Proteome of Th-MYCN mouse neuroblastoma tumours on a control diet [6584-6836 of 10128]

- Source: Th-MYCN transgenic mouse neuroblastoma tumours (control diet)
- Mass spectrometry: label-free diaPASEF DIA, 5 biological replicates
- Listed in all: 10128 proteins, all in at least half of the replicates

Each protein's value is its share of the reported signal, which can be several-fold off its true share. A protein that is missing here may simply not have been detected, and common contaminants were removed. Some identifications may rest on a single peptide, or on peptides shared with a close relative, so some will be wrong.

gene name,protein,share (ppm),seen in
Crot,Peroxisomal carnitine O-octanoyltransferase,6.2,5/5
Abhd17c,Alpha/beta hydrolase domain-containing protein 17C,6.2,5/5
Klhl7,Kelch-like protein 7,6.2,5/5
Fam107b,Protein FAM107B,6.2,5/5
Faah,Fatty-acid amide hydrolase 1,6.2,5/5
Cdk8,Cyclin-dependent kinase 8,6.2,5/5
Tomm40l,Mitochondrial import receptor subunit TOM40B,6.2,5/5
Rpe,Ribulose-phosphate 3-epimerase,6.2,5/5
Ankrd52,Serine/threonine-protein phosphatase 6 regulatory ankyrin repeat subunit C,6.2,5/5
Ppig,Peptidyl-prolyl cis-trans isomerase G,6.2,5/5
Mars2,"Methionine--tRNA ligase, mitochondrial",6.2,5/5
Erlec1,Endoplasmic reticulum lectin 1,6.2,5/5
Numb,Protein numb homolog,6.2,5/5
Sdhaf4,"Succinate dehydrogenase assembly factor 4, mitochondrial",6.2,5/5
Nfic,Nuclear factor 1 C-type,6.2,5/5
Spock2,Testican-2,6.2,5/5
Bmp2k,BMP-2-inducible protein kinase,6.2,5/5
Pdgfrb,Platelet-derived growth factor receptor beta,6.2,5/5
Pdcd7,Programmed cell death 7,6.2,5/5
Emc10,ER membrane protein complex subunit 10,6.2,5/5
Pnpla8,Calcium-independent phospholipase A2-gamma,6.2,5/5
Zfand5,AN1-type zinc finger protein 5,6.2,5/5
Iba57,"Iron-sulfur cluster assembly factor IBA57, mitochondrial",6.2,5/5
Rnf181,E3 ubiquitin-protein ligase RNF181,6.2,5/5
Nnat,Neuronatin,6.2,5/5
B1ARW8,Uncharacterized protein C1orf122 homolog,6.2,5/5
H2-Ab1,"H-2 class II histocompatibility antigen, A beta chain",6.2,5/5
Dctd,Deoxycytidylate deaminase,6.2,5/5
Gnai1,Guanine nucleotide-binding protein G(i) subunit alpha-1,6.2,5/5
Kif23,Kinesin-like protein KIF23,6.2,5/5
Ptk7,Inactive tyrosine-protein kinase 7,6.1,5/5
Tpst1,Protein-tyrosine sulfotransferase 1,6.1,5/5
Slc6a9,Sodium- and chloride-dependent glycine transporter 1,6.1,5/5
Mib1,E3 ubiquitin-protein ligase MIB1,6.1,5/5
Kbtbd7,Kelch repeat and BTB (POZ) domain containing 7,6.1,5/5
Brpf3,Bromodomain and PHD finger-containing protein 3,6.1,5/5
Mga,MAX gene-associated protein,6.1,5/5
Mapk8ip2,C-Jun-amino-terminal kinase-interacting protein 2,6.1,5/5
Nrcam,Neuronal cell adhesion molecule,6.1,5/5
Dync2h1,Cytoplasmic dynein 2 heavy chain 1,6.1,5/5
Lin9,Protein lin-9 homolog,6.1,5/5
Palmd,Palmdelphin,6.1,5/5
Alkbh3,Alpha-ketoglutarate-dependent dioxygenase alkB homolog 3,6.1,5/5
Selenos,Selenoprotein S,6.1,5/5
Tk1,"Thymidine kinase, cytosolic",6.1,5/5
Foxp1,Forkhead box P1,6.1,5/5
Sfrp2,Secreted frizzled-related protein 2,6.1,5/5
Mdk,Midkine,6.1,5/5
Gigyf1,GRB10-interacting GYF protein 1,6.1,5/5
Fam3a,Protein FAM3A,6.1,5/5
Ptdss1,Phosphatidylserine synthase 1,6.1,5/5
Them6,Protein THEM6,6.1,5/5
Apc2,Adenomatous polyposis coli protein 2,6.1,5/5
Hs2st1,Heparan sulfate 2-O-sulfotransferase 1,6.1,5/5
Plcb2,"1-phosphatidylinositol 4,5-bisphosphate phosphodiesterase beta-2",6.1,5/5
Fig4,Polyphosphoinositide phosphatase,6.1,5/5
Cenpf,Centromere protein F,6.1,5/5
Slc25a42,Mitochondrial coenzyme A transporter SLC25A42,6.1,5/5
Prss23,Serine protease 23,6.1,5/5
Entpd6,Ectonucleoside triphosphate diphosphohydrolase 6,6.1,5/5
Slc30a7,Zinc transporter 7,6.1,5/5
Zmat5,Zinc finger matrin-type protein 5,6.1,5/5
Evi5,Ecotropic viral integration site 5 protein,6.1,5/5
Arfgap3,ADP-ribosylation factor GTPase-activating protein 3,6.1,5/5
Mavs,Mitochondrial antiviral-signaling protein,6.1,5/5
Slc39a6,Zinc transporter ZIP6,6,5/5
Reep3,Receptor expression-enhancing protein 3,6,5/5
Cyp2d26,Cytochrome P450,6,5/5
Dgke,Diacylglycerol kinase epsilon,6,5/5
Rad18,E3 ubiquitin-protein ligase RAD18,6,5/5
Znf687,Zinc finger protein 687,6,5/5
Slc25a19,Mitochondrial thiamine pyrophosphate carrier,6,5/5
Sh3gl3,Endophilin-A3,6,5/5
Mis18bp1,Mis18-binding protein 1,6,5/5
Fam98c,"Family with sequence similarity 98, member C",6,5/5
Mrtfb,Myocardin-related transcription factor B,6,5/5
Tgfbrap1,Transforming growth factor-beta receptor-associated protein 1,6,5/5
Ugt1a7,UDP-glucuronosyltransferase 1A7,6,5/5
Cacfd1,Calcium channel flower homolog,6,5/5
Gata3,Trans-acting T-cell-specific transcription factor GATA-3,6,5/5
Sgsm3,Small G protein signaling modulator 3,6,5/5
Tcp11l1,T-complex protein 11-like protein 1,6,5/5
Hp,Haptoglobin,6,5/5
Susd2,Sushi domain-containing protein 2,6,5/5
Gk5,Glycerol kinase 5,6,5/5
Abca2,ATP-binding cassette sub-family A member 2,6,5/5
Mb21d2,Nucleotidyltransferase MB21D2,6,5/5
Nek4,Serine/threonine-protein kinase Nek4,6,5/5
Get1,Guided entry of tail-anchored proteins factor 1,6,5/5
Bltp3b,Bridge-like lipid transfer protein family member 3B,6,5/5
Ecd,Protein ecdysoneless homolog,6,5/5
Scd2,Stearoyl-CoA desaturase 2,6,5/5
Appbp2,Amyloid protein-binding protein 2,6,5/5
Wnk3,Serine/threonine-protein kinase WNK3,6,5/5
Dtna,Dystrobrevin alpha,6,5/5
Cers1,Ceramide synthase 1,6,5/5
Asb3,Ankyrin repeat and SOCS box protein 3,6,5/5
Hsd11b1,11-beta-hydroxysteroid dehydrogenase 1,6,5/5
Lcat,Phosphatidylcholine-sterol acyltransferase,5.9,5/5
Tmeff1,Tomoregulin-1,5.9,5/5
Htra1,Serine protease HTRA1,5.9,5/5
Tcp10c,T-complex protein 10c,5.9,5/5
Gnmt,Glycine N-methyltransferase,5.9,5/5
Cln5,Bis(monoacylglycero)phosphate synthase CLN5,5.9,5/5
Clk1,Dual specificity protein kinase CLK1,5.9,5/5
Dhx57,Putative ATP-dependent RNA helicase DHX57,5.9,5/5
Whr1,Winged helix repair factor 1,5.9,5/5
Gfra2,GDNF family receptor alpha-2,5.9,5/5
Golga1,Golgin subfamily A member 1,5.9,5/5
Dlc1,Rho GTPase-activating protein 7,5.9,5/5
Adcy9,Adenylate cyclase type 9,5.9,5/5
Gpihbp1,Glycosylphosphatidylinositol-anchored high density lipoprotein-binding protein 1,5.9,5/5
Itgal,Integrin alpha-L,5.9,5/5
Bltp3a,Bridge-like lipid transfer protein family member 3A,5.9,5/5
Trappc6a,Trafficking protein particle complex subunit 6A,5.9,5/5
Vgll4,Transcription cofactor vestigial-like protein 4,5.9,5/5
P3h1,Prolyl 3-hydroxylase 1,5.9,5/5
Cyp2c29,Cytochrome P450 2C29,5.9,4/5
Ca5b,"Carbonic anhydrase 5B, mitochondrial",5.9,4/5
Dnajc16,DnaJ homolog subfamily C member 16,5.9,5/5
Adat3,Probable inactive tRNA-specific adenosine deaminase-like protein 3,5.9,5/5
Rapgef2,Rap guanine nucleotide exchange factor 2,5.9,5/5
Cyhr1,,5.9,5/5
Wdr41,WD repeat-containing protein 41,5.9,5/5
Rtkn2,Rhotekin-2,5.9,5/5
Gnpda2,Glucosamine-6-phosphate deaminase 2,5.9,5/5
Dop1a,DOP1 leucine zipper like protein A,5.9,5/5
Fkbp1b,Peptidyl-prolyl cis-trans isomerase FKBP1B,5.9,5/5
Pot1,Protection of telomeres protein 1,5.9,5/5
Cilp,Cartilage intermediate layer protein 1,5.8,5/5
Lcmt2,tRNA wybutosine-synthesizing protein 4,5.8,5/5
Afg1l,AFG1-like ATPase,5.8,5/5
Cabin1,Calcineurin-binding protein cabin-1,5.8,5/5
Neu1,Sialidase-1,5.8,5/5
Syt11,Synaptotagmin-11,5.8,5/5
Washc3,WASH complex subunit 3,5.8,5/5
Flt1,Vascular endothelial growth factor receptor 1,5.8,5/5
Aknad1,AKNA domain containing 1,5.8,4/5
Isg20,Interferon-stimulated gene 20 kDa protein,5.8,5/5
Sgsm1,Small G protein signaling modulator 1,5.8,5/5
Entpd5,Ectonucleoside triphosphate diphosphohydrolase 5,5.8,5/5
Cramp1,Protein cramped-like,5.8,5/5
Cd74,H-2 class II histocompatibility antigen gamma chain,5.8,5/5
Clspn,Claspin,5.8,5/5
Ntng2,Netrin-G2,5.8,5/5
Hgd,"Homogentisate 1,2-dioxygenase",5.8,4/5
Senp1,Sentrin-specific protease 1,5.8,5/5
Ift81,Intraflagellar transport protein 81 homolog,5.8,5/5
Pirt,Phosphoinositide-interacting protein,5.8,5/5
Rtl8c,Cxx1c protein,5.8,5/5
Ptpn13,Tyrosine-protein phosphatase non-receptor type 13,5.8,5/5
Crtc2,CREB-regulated transcription coactivator 2,5.8,5/5
Ksr1,Kinase suppressor of Ras 1,5.8,5/5
Ripk3,Receptor-interacting serine/threonine-protein kinase 3,5.8,5/5
Pter,N-acetyltaurine hydrolase,5.8,5/5
Anapc10,Anaphase-promoting complex subunit 10,5.8,5/5
Zfyve27,Protrudin,5.8,5/5
Ube3d,E3 ubiquitin-protein ligase E3D,5.8,5/5
Rnf168,E3 ubiquitin-protein ligase RNF168,5.8,5/5
Dock8,Dedicator of cytokinesis protein 8,5.8,5/5
Zcchc9,Zinc finger CCHC domain-containing protein 9,5.8,5/5
Mroh1,Maestro heat-like repeat-containing protein family member 1,5.8,5/5
Tbc1d8,TBC1 domain family member 8,5.8,5/5
Kank3,KN motif and ankyrin repeat domain-containing protein 3,5.8,5/5
Hykk,Hydroxylysine kinase,5.8,4/5
Tspan9,Tetraspanin-9,5.8,5/5
Ppm1h,Protein phosphatase 1H,5.8,5/5
Sgcb,Beta-sarcoglycan,5.7,5/5
Trnau1ap,tRNA selenocysteine 1-associated protein 1,5.7,5/5
Frmd8,FERM domain-containing protein 8,5.7,5/5
F13b,Coagulation factor XIII B chain,5.7,5/5
Ankrd40,Ankyrin repeat domain-containing protein 40,5.7,5/5
Ttf2,Transcription termination factor 2,5.7,5/5
Coro2a,Coronin-2A,5.7,5/5
Syn3,Synapsin-3,5.7,5/5
Lpxn,Leupaxin,5.7,5/5
Kyat3,Kynurenine--oxoglutarate transaminase 3,5.7,5/5
Tbc1d7,TBC1 domain family member 7,5.7,5/5
Zfp362,Zinc finger protein 362,5.7,5/5
Gpc6,Glypican 6,5.7,5/5
Fcgr1,High affinity immunoglobulin gamma Fc receptor I,5.7,5/5
Smpdl3a,Cyclic GMP-AMP phosphodiesterase SMPDL3A,5.7,5/5
Cpne2,Copine-2,5.7,5/5
Zfp9,Zinc finger protein 9,5.7,5/5
Mrpl27,Large ribosomal subunit protein bL27m,5.7,5/5
Ankrd10,Ankyrin repeat domain-containing protein 10,5.7,5/5
Ube2v2,Ubiquitin-conjugating enzyme E2 variant 2,5.7,5/5
Ppp1r14a,Protein phosphatase 1 regulatory subunit 14A,5.7,5/5
Arg2,"Arginase-2, mitochondrial",5.7,5/5
Alox12,Polyunsaturated fatty acid lipoxygenase ALOX12,5.7,5/5
Atp9b,Probable phospholipid-transporting ATPase IIB,5.7,5/5
Dnajc30,"DnaJ homolog subfamily C member 30, mitochondrial",5.7,5/5
Iqsec3,IQ motif and SEC7 domain-containing protein 3,5.7,5/5
Slc35b3,Adenosine 3'-phospho 5'-phosphosulfate transporter 2,5.7,5/5
Zbtb21,Zinc finger and BTB domain containing 21,5.7,5/5
Eef2kmt,Protein-lysine N-methyltransferase EEF2KMT,5.7,5/5
Poglut3,Protein O-glucosyltransferase 3,5.7,5/5
Slc8a1,Sodium/calcium exchanger 1,5.7,5/5
Bcl2,Apoptosis regulator Bcl-2,5.7,5/5
Rint1,RAD50-interacting protein 1,5.7,5/5
Kctd5,BTB/POZ domain-containing protein KCTD5,5.7,5/5
Nrbf2,Nuclear receptor-binding factor 2,5.7,5/5
Sgcd,Delta-sarcoglycan,5.6,5/5
Col6a6,Collagen alpha-6(VI) chain,5.6,5/5
Fam118a,Protein FAM118A,5.6,5/5
Taf2,Transcription initiation factor TFIID subunit 2,5.6,5/5
Lsm10,U7 snRNA-associated Sm-like protein LSm10,5.6,5/5
Rab11fip1,Rab11 family-interacting protein 1,5.6,5/5
Rad51,DNA repair protein RAD51 homolog 1,5.6,5/5
Ap4e1,AP-4 complex subunit epsilon-1,5.6,5/5
Adam22,Disintegrin and metalloproteinase domain-containing protein 22,5.6,5/5
Kbtbd11,Kelch repeat and BTB domain-containing protein 11,5.6,5/5
Tmem254,Transmembrane protein 254,5.6,5/5
PcgF3,Polycomb group RING finger protein 3,5.6,4/5
Jup,Junction plakoglobin,5.6,5/5
Tmem168,Transmembrane protein 168,5.6,5/5
Miga2,Mitoguardin 2,5.6,5/5
Irak1bp1,Interleukin-1 receptor-associated kinase 1-binding protein 1,5.6,5/5
Tube1,Tubulin epsilon chain,5.6,5/5
Sdhaf2,"Succinate dehydrogenase assembly factor 2, mitochondrial",5.6,5/5
Ttc39b,Tetratricopeptide repeat protein 39B,5.6,5/5
Arhgap5,Rho GTPase-activating protein 5,5.6,5/5
Dpagt1,UDP-N-acetylglucosamine--dolichyl-phosphate N-acetylglucosaminephosphotransferase,5.6,5/5
P2rx4,P2X purinoceptor 4,5.6,5/5
Galnt16,Polypeptide N-acetylgalactosaminyltransferase 16,5.6,5/5
Mospd1,Motile sperm domain-containing protein 1,5.6,5/5
Fam241b,Protein FAM241B,5.6,5/5
Sdc3,Syndecan-3,5.6,5/5
Dhdds,Dehydrodolichyl diphosphate synthase complex subunit Dhdds,5.6,5/5
Mapkapk5,MAP kinase-activated protein kinase 5,5.6,4/5
Gypc,Glycophorin-C,5.6,5/5
Hspb2,Heat shock protein beta-2,5.6,4/5
Ctbs,Di-N-acetylchitobiase,5.6,5/5
Pcmtd2,Protein-L-isoaspartate O-methyltransferase domain-containing protein 2,5.6,5/5
Aspa,Aspartoacylase,5.6,5/5
Tmem222,Transmembrane protein 222,5.6,5/5
Meak7,MTOR-associated protein MEAK7,5.6,5/5
Bst2,Bone marrow stromal antigen 2,5.5,5/5
Bloc1s2,Biogenesis of lysosome-related organelles complex 1 subunit 2,5.5,5/5
Brms1,Breast cancer metastasis-suppressor 1 homolog,5.5,5/5
Arhgap19,Rho GTPase-activating protein 19,5.5,5/5
Tbc1d8b,TBC1 domain family member 8B,5.5,5/5
Ror2,Tyrosine-protein kinase transmembrane receptor ROR2,5.5,5/5
Tor3a,Torsin-3A,5.5,5/5
Cage1,Cancer-associated gene 1 protein homolog,5.5,3/5
Slc7a8,Large neutral amino acids transporter small subunit 2,5.5,5/5
Synpo2,Synaptopodin-2,5.5,5/5
Chic2,Cysteine-rich hydrophobic domain-containing protein 2,5.5,5/5
Zfand1,AN1-type zinc finger protein 1,5.5,5/5
Tmppe,Transmembrane protein with metallophosphoesterase domain,5.5,5/5
Tyw5,tRNA wybutosine-synthesizing protein 5,5.5,5/5
Mocs2,,5.5,5/5
Anapc16,Anaphase-promoting complex subunit 16,5.5,5/5